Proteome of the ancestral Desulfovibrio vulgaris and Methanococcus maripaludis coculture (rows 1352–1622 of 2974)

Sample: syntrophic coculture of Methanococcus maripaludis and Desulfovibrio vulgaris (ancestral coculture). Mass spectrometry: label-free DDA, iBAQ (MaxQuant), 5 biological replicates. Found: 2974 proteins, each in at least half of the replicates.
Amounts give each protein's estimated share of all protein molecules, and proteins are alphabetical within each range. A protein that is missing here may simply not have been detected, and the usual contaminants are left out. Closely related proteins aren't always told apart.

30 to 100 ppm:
Adenine deaminase (ade) [Q72EX7] from Nitratidesulfovibrio vulgaris; AdoMet-dependent heme synthase (ahbD) [Q72DS4] from Nitratidesulfovibrio vulgaris; Ammonium transporter (amtB) [Q6M152] from Methanococcus maripaludis; Shikimate dehydrogenase (NADP(+)) (aroE) [Q6LYQ2] from Methanococcus maripaludis; Protein-tyrosine-phosphatase (arsC) [Q72BJ0] from Nitratidesulfovibrio vulgaris; Aspartate ammonia-lyase (aspA) [Q72AW9] from Nitratidesulfovibrio vulgaris; Aminotransferase (aspB) [Q725H3] from Nitratidesulfovibrio vulgaris; Probable butyrate kinase (buk) [Q72EF0] from Nitratidesulfovibrio vulgaris; Carbamoyl-phosphate synthase large chain (carB) [Q6LYH8] from Methanococcus maripaludis; (2R)-phospho-3-sulfolactate synthase (comA) [Q6M0J7] from Methanococcus maripaludis; Cytochrome d ubiquinol oxidase, subunit II (cydB) [Q726A3] from Nitratidesulfovibrio vulgaris; Adenylyl-sulfate kinase (cysC) [Q72WL0] from Nitratidesulfovibrio vulgaris; Serine O-acetyltransferase (cysE) [Q72EB6] from Nitratidesulfovibrio vulgaris; TRAP transporter solute receptor DctP (dctP) [Q72E72] from Nitratidesulfovibrio vulgaris; D-alanine--D-alanine ligase (ddl) [Q72F80] from Nitratidesulfovibrio vulgaris; Peptide deformylase (def) [Q725Q8] from Nitratidesulfovibrio vulgaris; Purine nucleoside phosphorylase (deoD) [Q729W7] from Nitratidesulfovibrio vulgaris; Replicative DNA helicase (dnaB) [Q72DH0] from Nitratidesulfovibrio vulgaris; Chaperone protein DnaJ (dnaJ) [Q725M6] from Nitratidesulfovibrio vulgaris; dUTP diphosphatase (dut) [Q6LYB6] from Methanococcus maripaludis; Universal stress protein family (DVUA0005) [Q72WT4] from Nitratidesulfovibrio vulgaris; Magnesium transporter MgtE, putative (DVUA0006) [Q72WT3] from Nitratidesulfovibrio vulgaris; Type-2 restriction enzyme (DVUA0020) [Q72WR9] from Nitratidesulfovibrio vulgaris; Capsular polysaccharide transport protein (DVUA0038) [Q72WQ1] from Nitratidesulfovibrio vulgaris; Conserved domain protein (DVUA0070) [Q72WL9] from Nitratidesulfovibrio vulgaris; Glycosyl transferase, group 1 family protein (DVUA0072) [Q72WL7] from Nitratidesulfovibrio vulgaris; Type III secretion chaperone SycN (DVUA0105) [Q72WI4] from Nitratidesulfovibrio vulgaris; Uncharacterized protein (DVUA0114) [Q72WH5] from Nitratidesulfovibrio vulgaris; Conserved domain protein (DVUA0145) [Q72WE4] from Nitratidesulfovibrio vulgaris.
Conserved domain protein (DVU_0021) [Q72G40] from Nitratidesulfovibrio vulgaris; Cytidine/deoxycytidylate deaminase domain protein (DVU_0066) [Q72FZ7] from Nitratidesulfovibrio vulgaris; Thymidine diphospho-4-keto-rhamnose 3,5-epimerase (DVU_0074) [Q72FY9] from Nitratidesulfovibrio vulgaris; Response regulator (DVU_0111) [Q72FV2] from Nitratidesulfovibrio vulgaris; HlyD_D23 domain-containing protein (DVU_0125) [Q72FT8] from Nitratidesulfovibrio vulgaris; Membrane protein, putative (DVU_0128) [Q72FT5] from Nitratidesulfovibrio vulgaris; Response regulator (DVU_0140) [Q72FS3] from Nitratidesulfovibrio vulgaris; Oligopeptide/dipeptide ABC transporter, ATP-binding protein (DVU_0166) [Q72FP7] from Nitratidesulfovibrio vulgaris; Lipoprotein, putative (DVU_0243) [Q72FH0] from Nitratidesulfovibrio vulgaris; Uncharacterized protein (DVU_0255) [Q72FF9] from Nitratidesulfovibrio vulgaris; Porin (DVU_0273) [Q72FE1] from Nitratidesulfovibrio vulgaris; APH domain-containing protein (DVU_0292) [Q72FC2] from Nitratidesulfovibrio vulgaris; Glycosyl transferase, group 1 family protein (DVU_0328) [Q72F86] from Nitratidesulfovibrio vulgaris; Acetolactate synthase (DVU_0361) [Q72F54] from Nitratidesulfovibrio vulgaris; Ser/Thr protein phosphatase family protein (DVU_0367) [Q72F48] from Nitratidesulfovibrio vulgaris; CoA-binding domain protein (DVU_0373) [Q72F42] from Nitratidesulfovibrio vulgaris; Amino acid ABC transporter, ATP-binding protein (DVU_0388) [Q72F27] from Nitratidesulfovibrio vulgaris; Ech hydrogenase, subunit EchF, putative (DVU_0429) [Q72EY9] from Nitratidesulfovibrio vulgaris; DHH family protein (DVU_0456) [Q72EW2] from Nitratidesulfovibrio vulgaris; Uncharacterized protein (DVU_0575) [Q72EK3] from Nitratidesulfovibrio vulgaris; Formate dehydrogenase formation protein FdhE, putative (DVU_0577) [Q72EK1] from Nitratidesulfovibrio vulgaris; Response regulator/anti-anti-sigma factor (DVU_0581) [Q72EJ7] from Nitratidesulfovibrio vulgaris; Methyl-accepting chemotaxis protein (DVU_0591) [Q72EI7] from Nitratidesulfovibrio vulgaris; Phenylacetic acid degradation protein PaaI (DVU_0601) [Q72EH7] from Nitratidesulfovibrio vulgaris; Cytochrome c nitrite reductase subunit NrfH (DVU_0624) [Q72EF4] from Nitratidesulfovibrio vulgaris; DUF342 domain-containing protein (DVU_0641) [Q72ED7] from Nitratidesulfovibrio vulgaris; DUF4851 domain-containing protein (DVU_0659) [Q72EB9] from Nitratidesulfovibrio vulgaris; Methyl-accepting chemotaxis protein (DVU_0668) [Q72EB0] from Nitratidesulfovibrio vulgaris; Response regulator (DVU_0722) [Q72E57] from Nitratidesulfovibrio vulgaris.
Peptidase, M29 family (DVU_0759) [Q72E20] from Nitratidesulfovibrio vulgaris; Pyridoxal kinase (DVU_0769) [Q72E10] from Nitratidesulfovibrio vulgaris; Probable membrane transporter protein (DVU_0770) [Q72E09] from Nitratidesulfovibrio vulgaris; EPSP_synthase domain-containing protein (DVU_0843) [Q72DT6] from Nitratidesulfovibrio vulgaris; DnaK suppressor protein, putative (DVU_0878) [Q72DQ1] from Nitratidesulfovibrio vulgaris; Uncharacterized protein (DVU_0939) [Q72DJ0] from Nitratidesulfovibrio vulgaris; ABC transporter, ATP-binding protein/permease protein (DVU_1017) [Q72DB2] from Nitratidesulfovibrio vulgaris; GAK system CofD-like protein (DVU_1087) [Q72D43] from Nitratidesulfovibrio vulgaris; Agmatinase (DVU_1088) [Q72D42] from Nitratidesulfovibrio vulgaris; ThiI domain-containing protein (DVU_1091) [Q72D39] from Nitratidesulfovibrio vulgaris; Transcriptional regulator, Cro/CI family (DVU_1144) [Q72CY7] from Nitratidesulfovibrio vulgaris; Amino acid ABC transporter, ATP-binding protein (DVU_1236) [Q72CP7] from Nitratidesulfovibrio vulgaris; SPOR domain-containing protein (DVU_1247) [Q72CN6] from Nitratidesulfovibrio vulgaris; YbbR family protein (DVU_1281) [Q72CK2] from Nitratidesulfovibrio vulgaris; Cytochrome c family protein (DVU_1288) [Q72CJ5] from Nitratidesulfovibrio vulgaris; Hpt domain protein (DVU_1420) [Q72C64] from Nitratidesulfovibrio vulgaris; DUF342 domain-containing protein (DVU_1448) [Q72C36] from Nitratidesulfovibrio vulgaris; Membrane protein, putative (DVU_1534) [Q72BV0] from Nitratidesulfovibrio vulgaris; Hemolysin-type calcium-binding repeat/calx-beta domain protein (DVU_1545) [Q72BT9] from Nitratidesulfovibrio vulgaris; 5-methyltetrahydrofolate--homocysteine methyltransferase (DVU_1585) [Q72BP9] from Nitratidesulfovibrio vulgaris; Thioredoxin family protein (DVU_1586) [Q72BP8] from Nitratidesulfovibrio vulgaris; Molybdopterin oxidoreductase domain protein (DVU_1611) [Q72BM4] from Nitratidesulfovibrio vulgaris; LPS export ABC transporter periplasmic protein LptC (DVU_1626) [Q72BK9] from Nitratidesulfovibrio vulgaris; PolyA polymerase family protein (DVU_1653) [Q72BI3] from Nitratidesulfovibrio vulgaris; Response_reg_2 domain-containing protein (DVU_1748) [Q72B88] from Nitratidesulfovibrio vulgaris; Lipoprotein, putative (DVU_1758) [Q72B78] from Nitratidesulfovibrio vulgaris; LUD_dom domain-containing protein (DVU_1781) [Q72B57] from Nitratidesulfovibrio vulgaris; GGDEF domain protein (DVU_1786) [Q72B52] from Nitratidesulfovibrio vulgaris; Cytochrome c oxidase subunit 2 (DVU_1812) [Q72B26] from Nitratidesulfovibrio vulgaris.
SCO family protein (DVU_1816) [Q72B22] from Nitratidesulfovibrio vulgaris; Glutamate synthase, amidotransferase subunit, putative (DVU_1822) [Q72B17] from Nitratidesulfovibrio vulgaris; Peptidase, PfpI family (DVU_1933) [Q72AQ9] from Nitratidesulfovibrio vulgaris; Anaerobic glycerol-3-phosphate dehydrogenase, A subunit, putative (DVU_1940) [Q72AQ2] from Nitratidesulfovibrio vulgaris; Pyruvate ferredoxin oxidoreductase, alpha subunit, putative (DVU_1945) [Q72AP7] from Nitratidesulfovibrio vulgaris; Pyridine nucleotide-disulfide oxidoreductase (DVU_1974) [Q72AL8] from Nitratidesulfovibrio vulgaris; Snf2 family protein (DVU_2085) [Q72AB2] from Nitratidesulfovibrio vulgaris; Adenine specific DNA methyltransferase, putative (DVU_2175) [Q72A22] from Nitratidesulfovibrio vulgaris; YheO domain protein (DVU_2206) [Q729Z1] from Nitratidesulfovibrio vulgaris; MotB protein, putative (DVU_2228) [Q729W9] from Nitratidesulfovibrio vulgaris; Histidine kinase (DVU_2295) [Q729Q4] from Nitratidesulfovibrio vulgaris; Smr family protein (DVU_2331) [Q729L9] from Nitratidesulfovibrio vulgaris; Oxidoreductase, FAD/NAD-binding family (DVU_2360) [Q729J0] from Nitratidesulfovibrio vulgaris; N-acetylmuramoyl-L-alanine amidase (DVU_2371) [Q729I0] from Nitratidesulfovibrio vulgaris; EF hand domain protein (DVU_2411) [Q729E0] from Nitratidesulfovibrio vulgaris; Cytochrome c family protein (DVU_2483) [Q728W9] from Nitratidesulfovibrio vulgaris; Late competence development protein ComFB (DVU_2489) [Q728W3] from Nitratidesulfovibrio vulgaris; HD domain-containing protein (DVU_2517) [Q728T5] from Nitratidesulfovibrio vulgaris; Uncharacterized protein (DVU_2549) [Q728Q4] from Nitratidesulfovibrio vulgaris; Lipoprotein, putative (DVU_2583) [Q728M0] from Nitratidesulfovibrio vulgaris; Tetratricopeptide repeat protein (DVU_2614) [Q728I9] from Nitratidesulfovibrio vulgaris; DUF3298 domain-containing protein (DVU_2619) [Q728I4] from Nitratidesulfovibrio vulgaris; TPR domain protein (DVU_2628) [Q728H5] from Nitratidesulfovibrio vulgaris; Lipoprotein (DVU_2640) [Q728G3] from Nitratidesulfovibrio vulgaris; Lipoprotein, putative (DVU_2641) [Q728G2] from Nitratidesulfovibrio vulgaris; 6-carboxy-5,6,7,8-tetrahydropterin synthase (DVU_2657) [Q728E6] from Nitratidesulfovibrio vulgaris; Fumarate reductase iron-sulfur subunit (DVU_2674) [Q728C9] from Nitratidesulfovibrio vulgaris; Histidine kinase (DVU_2677) [Q728C6] from Nitratidesulfovibrio vulgaris; DedA family protein (DVU_2682) [Q728C2] from Nitratidesulfovibrio vulgaris.
L-lactate permease (DVU_2683) [Q728C1] from Nitratidesulfovibrio vulgaris; Peptidase, S24 family (DVU_2686) [Q728B8] from Nitratidesulfovibrio vulgaris; Uncharacterized protein (DVU_2717) [Q727Y7] from Nitratidesulfovibrio vulgaris; Uncharacterized protein (DVU_2747) [Q727V7] from Nitratidesulfovibrio vulgaris; TPR/GGDEF domain protein (DVU_2763) [Q727U1] from Nitratidesulfovibrio vulgaris; Metallo-beta-lactamase family protein (DVU_2765) [Q727T9] from Nitratidesulfovibrio vulgaris; Iron-sulfur flavoprotein, putative (DVU_2767) [Q727T7] from Nitratidesulfovibrio vulgaris; TRAP transporter solute receptor DctP (DVU_2822) [Q727N3] from Nitratidesulfovibrio vulgaris; Uncharacterized protein (DVU_2930) [Q727C5] from Nitratidesulfovibrio vulgaris; Histidine kinase (DVU_3022) [Q726T4] from Nitratidesulfovibrio vulgaris; L-lactate permease (DVU_3026) [Q726T0] from Nitratidesulfovibrio vulgaris; Methyl-accepting chemotaxis protein, putative (DVU_3035) [Q726S1] from Nitratidesulfovibrio vulgaris; Rhodanese-like domain protein (DVU_3037) [Q726R9] from Nitratidesulfovibrio vulgaris; Lipoprotein, putative (DVU_3042) [Q726R4] from Nitratidesulfovibrio vulgaris; Methyl-accepting chemotaxis protein (DVU_3082) [Q726M4] from Nitratidesulfovibrio vulgaris; Flavodoxin-like fold domain protein (DVU_3135) [Q726H3] from Nitratidesulfovibrio vulgaris; dITP/XTP pyrophosphatase (DVU_3154) [Q726F4] from Nitratidesulfovibrio vulgaris; Histidine kinase (DVU_3216) [Q726D7] from Nitratidesulfovibrio vulgaris; Sigma-54 dependent transcriptional regulator/response regulator (DVU_3220) [Q725H6] from Nitratidesulfovibrio vulgaris; Flagellar synthesis regulator FleN (DVU_3230) [Q726C3] from Nitratidesulfovibrio vulgaris; Peptidase, U32 family (DVU_3314) [Q725W1] from Nitratidesulfovibrio vulgaris; Probable deoxyhypusine synthase (dys) [Q6M0Y1] from Methanococcus maripaludis; Energy conserving hydrogenase B large subunit (ehbN) [Q6LY40] from Methanococcus maripaludis; Translation initiation factor 6 (eif6) [Q6M156] from Methanococcus maripaludis; Probable GTP-binding protein EngB (engB) [Q72BH2] from Nitratidesulfovibrio vulgaris; Lipoprotein (escJ) [Q72WH2] from Nitratidesulfovibrio vulgaris; Fumarate reductase, flavoprotein subunit (fdrA) [Q726C9] from Nitratidesulfovibrio vulgaris; Coenzyme F420-reducing hydrogenase delta subunit (fruD) [Q6LXG8] from Methanococcus maripaludis; Elongation factor G (fusA-2) [Q72B39] from Nitratidesulfovibrio vulgaris.
Glutamyl-tRNA(Gln) amidotransferase subunit D (gatD) [P61400] from Methanococcus maripaludis; Glycogen synthase (glgA) [Q729V4] from Nitratidesulfovibrio vulgaris; Glutamine--fructose-6-phosphate aminotransferase [isomerizing] (glmS) [Q6LWM9] from Methanococcus maripaludis; Phosphoheptose isomerase (gmhA) [Q72AV1] from Nitratidesulfovibrio vulgaris; Histidinol-phosphate aminotransferase (hisC) [P61003] from Methanococcus maripaludis; ATP phosphoribosyltransferase (hisG) [P60807] from Methanococcus maripaludis; Imidazole glycerol phosphate synthase subunit HisH (hisH) [P61779] from Nitratidesulfovibrio vulgaris; Histidine--tRNA ligase (hisS) [P60921] from Methanococcus maripaludis; 3-hydroxy-3-methylglutaryl coenzyme A reductase (hmgA) [Q6M131] from Methanococcus maripaludis; Hypoxanthine/guanine phosphoribosyltransferase (hpt) [Q6M0X3] from Methanococcus maripaludis; Heat-inducible transcription repressor HrcA (hrcA) [Q72DW6] from Nitratidesulfovibrio vulgaris; DNA-binding protein HU, beta subunit (hupB) [Q72CZ7] from Nitratidesulfovibrio vulgaris; Hydrogenase maturation factor HypA 1 (hypA1) [Q729M2] from Nitratidesulfovibrio vulgaris; Isocitrate dehydrogenase (NADP(+)) (icd) [Q72EU1] from Nitratidesulfovibrio vulgaris; Isoleucine--tRNA ligase (ileS) [Q6LX78] from Methanococcus maripaludis; Translation initiation factor IF-1 2 (infA2) [P61687] from Nitratidesulfovibrio vulgaris; Indolepyruvate oxidoreductase subunit beta 2 (iorB2) [Q6LZB5] from Methanococcus maripaludis; 3-deoxy-manno-octulosonate cytidylyltransferase (kdsB) [Q726J3] from Nitratidesulfovibrio vulgaris; 2-oxoglutarate oxidoreductase beta subunit (korB) [Q6LXN3] from Methanococcus maripaludis; L-lactate dehydrogenase (ldh) [P62051] from Nitratidesulfovibrio vulgaris; Lysine--tRNA ligase (lysS) [P0CW67] from Methanococcus maripaludis; Methionine aminopeptidase (map) [Q72CF9] from Nitratidesulfovibrio vulgaris; Mercuric transport protein periplasmic component (merP) [Q729M5] from Nitratidesulfovibrio vulgaris; Methylenetetrahydrofolate reductase (metF) [Q72DD2] from Nitratidesulfovibrio vulgaris; ClpP class serine protease (MMP0023) [Q6M194] from Methanococcus maripaludis; Conserved hypothetical Archael protein (MMP0055) [Q6M162] from Methanococcus maripaludis; Putative transcriptional regulatory protein MMP0086 (MMP0086) [Q6M132] from Methanococcus maripaludis; Nucleic acid binding OB-fold tRNA/helicase-type (MMP0121) [Q6M0Z7] from Methanococcus maripaludis; DUF2117 domain-containing protein (MMP0143) [Q6M0X5] from Methanococcus maripaludis.
UPF0288 protein MMP0154 (MMP0154) [Q6M0W4] from Methanococcus maripaludis; Conserved hypothetical archaeal protein (MMP0199) [Q6M0S0] from Methanococcus maripaludis; HTH cro/C1-type domain-containing protein (MMP0209) [Q6M0R0] from Methanococcus maripaludis; ArnR1-like winged helix-turn-helix domain-containing protein (MMP0215) [Q6M0Q4] from Methanococcus maripaludis; zf-like domain-containing protein (MMP0231) [Q6M0N9] from Methanococcus maripaludis; Uncharacterized protein (MMP0292) [Q6M0H8] from Methanococcus maripaludis; Methanogenesis marker protein 6 (MMP0337) [Q6M0D4] from Methanococcus maripaludis; Microsomal signal peptidase 21 KD subunit (MMP0387) [Q6M084] from Methanococcus maripaludis; Ferredoxin (MMP0389) [Q6M082] from Methanococcus maripaludis; Methanogenesis marker protein 7 (MMP0421) [Q6M050] from Methanococcus maripaludis; Rhodopsin-like GPCR superfamily:Beta-lactamase-like (MMP0431) [Q6M041] from Methanococcus maripaludis; Gamma-glutamyl:cysteine ligase YbdK (ATP-grasp superfamily) (MMP0437) [Q6M035] from Methanococcus maripaludis; Transcriptional regulator related protein (MMP0568) [Q6LZQ6] from Methanococcus maripaludis; S-layer protein (TIGR01564 family) (MMP0569) [Q6LZQ5] from Methanococcus maripaludis; Probable minor pilin MMP0600 (MMP0600) [Q6LZM4] from Methanococcus maripaludis; K Homology domain-containing protein (MMP0605) [Q6LZL9] from Methanococcus maripaludis; Methanogenesis marker protein 17 (MMP0656) [Q6LZH2] from Methanococcus maripaludis; Aminoacyl-tRNA synthetase, class II (MMP0693) [Q6LZD6] from Methanococcus maripaludis; Acetohydroxyacid synthase small subunit Related (MMP0716) [Q6LZB3] from Methanococcus maripaludis; Ferredoxin (MMP0721) [Q6LZA8] from Methanococcus maripaludis; Elongation factor Tu, domain 2 (MMP0738) [Q6LZ91] from Methanococcus maripaludis; Uncharacterized protein (MMP0827) [Q6LZ02] from Methanococcus maripaludis; ATP/GTP-binding site motif A (P-loop):Small GTP-binding protein domain (MMP0901) [Q6LYT6] from Methanococcus maripaludis; UPF0107 protein MMP0902 (MMP0902) [Q6LYT5] from Methanococcus maripaludis; Conserved hypothetical archaeal protein (MMP0913) [Q6LYS5] from Methanococcus maripaludis; Conserved hypothetical archaeal protein (MMP0914) [Q6LYS4] from Methanococcus maripaludis; Conserved hypothetical archaeal protein (MMP0992) [Q6LYJ9] from Methanococcus maripaludis; RNA-binding region RNP-1 (RNA recognition motif):Adenylate cyclase (MMP1064) [Q6LYC7] from Methanococcus maripaludis; Secondary thiamine-phosphate synthase enzyme (MMP1130) [Q6LY61] from Methanococcus maripaludis.
Related to iron-sulfur flavoprotein of Methanosarcina thermophila (MMP1166) [Q6LY27] from Methanococcus maripaludis; Peptidyl-prolyl cis-trans isomerase (MMP1190) [Q6LY03] from Methanococcus maripaludis; TonB-dependent receptor protein:Formate dehydrogenase, subunit FdhD (MMP1233) [Q6LXW3] from Methanococcus maripaludis; 6-pyruvoyl tetrahydropterin synthase (MMP1250) [Q6LXU7] from Methanococcus maripaludis; DZANK-type domain-containing protein (MMP1261) [Q6LXT6] from Methanococcus maripaludis; Anhydromevalonate phosphate decarboxylase (MMP1288) [Q6LXR1] from Methanococcus maripaludis; Response regulator receiver (MMP1304) [Q6LXP5] from Methanococcus maripaludis; Solute-binding protein/glutamate receptor:ATP/GTP-binding site motif A (P-loop):GTP-binding protein, HSR1-related:GTP-binding (MMP1334) [Q6LXL6] from Methanococcus maripaludis; DUF356 domain-containing protein (MMP1473) [Q6LX79] from Methanococcus maripaludis; ATP/GTP-binding site motif A (P-loop):HypB/UreG, nucleotide-binding:Hydrogenase accessory protein HypB (MMP1520) [Q6LX33] from Methanococcus maripaludis; Modulator of DNA gyrase (MMP1525) [Q6LX28] from Methanococcus maripaludis; ATP/GTP-binding site motif A (P-loop):ABC transporter:AAA ATPase (MMP1630) [Q6LWS6] from Methanococcus maripaludis; Uncharacterized solute-binding protein MMP1652 (MMP1652) [P61618] from Methanococcus maripaludis; AcnX domain-containing protein (MMP1663) [Q6LWP6] from Methanococcus maripaludis; Phosphoadenosine phosphosulfate reductase (MMP1681) [Q6LWM8] from Methanococcus maripaludis; Robl_LC7 domain-containing protein (MMP1714) [Q6LWJ5] from Methanococcus maripaludis; Probable GTP 3',8-cyclase (moaA) [Q6LZQ3] from Methanococcus maripaludis; Periplasmic molybdate-binding protein (modA) [Q6LWQ6] from Methanococcus maripaludis; Chorismate dehydratase (mqnA) [Q727U6] from Nitratidesulfovibrio vulgaris; 1,4-dihydroxy-6-naphtoate synthase (mqnD) [Q727U9] from Nitratidesulfovibrio vulgaris; UDP-N-acetylmuramoyl-tripeptide--D-alanyl-D-alanine ligase (murF) [Q728U4] from Nitratidesulfovibrio vulgaris; UDP-N-acetylglucosamine--N-acetylmuramyl-(pentapeptide) pyrophosphoryl-undecaprenol N-acetylglucosamine transferase (murG) [Q728U8] from Nitratidesulfovibrio vulgaris; DNA mismatch repair protein MutL (mutL) [Q72ET5] from Nitratidesulfovibrio vulgaris; NAD kinase (nadK) [Q72AV2] from Nitratidesulfovibrio vulgaris; Pantothenate synthetase (panC) [Q729A4] from Nitratidesulfovibrio vulgaris; Glycerol-3-phosphate acyltransferase (plsY) [Q726E5] from Nitratidesulfovibrio vulgaris; Pyruvate oxidoreductase (Synthase) subunit gamma (porC) [Q6LX45] from Methanococcus maripaludis; Paraquat-inducible protein B (pqiB) [Q726I1] from Nitratidesulfovibrio vulgaris; Peptide chain release factor subunit 1 (prf1) [P61731] from Methanococcus maripaludis.
Phosphate import ATP-binding protein PstB (pstB) [Q72D46] from Nitratidesulfovibrio vulgaris; Peptidyl-tRNA hydrolase (pth) [Q72BR1] from Nitratidesulfovibrio vulgaris; Formate-dependent phosphoribosylglycinamide formyltransferase (purT) [Q6M0Z5] from Methanococcus maripaludis; CTP synthase (pyrG) [Q6LYU4] from Methanococcus maripaludis; flagellar basal body-associated protein, putative (Q726C6) from Nitratidesulfovibrio vulgaris; Quinone oxidoreductase (qor) [Q727V0] from Nitratidesulfovibrio vulgaris; 7-cyano-7-deazaguanine synthase (queC) [Q6M0P3] from Methanococcus maripaludis; Glucose-1-phosphate thymidylyltransferase (rfbA) [Q72DK4] from Nitratidesulfovibrio vulgaris; dTDP-glucose 4,6-dehydratase (rfbB) [Q72CB9] from Nitratidesulfovibrio vulgaris; dTDP-4-dehydrorhamnose reductase (rfbD) [Q72CC0] from Nitratidesulfovibrio vulgaris; 3,4-dihydroxy-2-butanone 4-phosphate synthase (ribB) [Q72B63] from Nitratidesulfovibrio vulgaris; Riboflavin synthase, alpha subunit (ribE) [Q72CT3] from Nitratidesulfovibrio vulgaris; Ribosomal protein uS12 methylthiotransferase RimO (rimO) [Q726F7] from Nitratidesulfovibrio vulgaris; Ribosome maturation factor RimP (rimP) [Q72EQ8] from Nitratidesulfovibrio vulgaris; Ribosomal RNA large subunit methyltransferase E (rlmE) [Q729T9] from Nitratidesulfovibrio vulgaris; Ribonuclease J (rnj) [Q72DQ3] from Nitratidesulfovibrio vulgaris; Large ribosomal subunit protein eL34 (rpl34e) [Q6LZK0] from Methanococcus maripaludis; Transcription elongation factor Spt4 (rpoE2) [Q6M031] from Methanococcus maripaludis; Protein-export membrane protein SecD (secD) [Q6LX30] from Methanococcus maripaludis; SelB translation factor (selB) [Q72ER9] from Nitratidesulfovibrio vulgaris; SsrA-binding protein (smpB) [Q72DV1] from Nitratidesulfovibrio vulgaris; Arginine decarboxylase (speA) [Q72F01] from Nitratidesulfovibrio vulgaris; Spore coat polysaccharide biosynthesis protein spsF (spsF) [Q72F64] from Nitratidesulfovibrio vulgaris; Transcription elongation factor Spt5 (spt5) [Q6LXB8] from Methanococcus maripaludis; Succinate--CoA ligase (sucD) [Q6LYN5] from Methanococcus maripaludis; Queuine tRNA-ribosyltransferase (tgt) [Q72E53] from Nitratidesulfovibrio vulgaris; Phosphomethylpyrimidine synthase (thiC) [P61428] from Methanococcus maripaludis; Homoserine kinase (thrB) [Q6M0H5] from Methanococcus maripaludis; Putative thymidylate synthase (thyA) [Q6LXH2] from Methanococcus maripaludis.
Thymidylate kinase (tmk) [Q72A57] from Nitratidesulfovibrio vulgaris; Type 2 DNA topoisomerase 6 subunit A (top6A) [Q6LXB5] from Methanococcus maripaludis; DNA topoisomerase 1 (topA) [Q725N5] from Nitratidesulfovibrio vulgaris; Tryptophan synthase alpha chain (trpA) [Q6LYI9] from Methanococcus maripaludis; Indole-3-glycerol phosphate synthase (trpC) [Q6LYI3] from Methanococcus maripaludis; Tryptophan--tRNA ligase (trpS) [Q6LWW2] from Methanococcus maripaludis; Ubiquinone/menaquinone biosynthesis C-methyltransferase UbiE (ubiE) [Q725J9] from Nitratidesulfovibrio vulgaris; Isoprenyl transferase (uppS) [Q72DR0] from Nitratidesulfovibrio vulgaris; Valine--tRNA ligase (valS) [Q6LZP0] from Methanococcus maripaludis; Ribosome-binding ATPase YchF (ychF) [Q72C55] from Nitratidesulfovibrio vulgaris.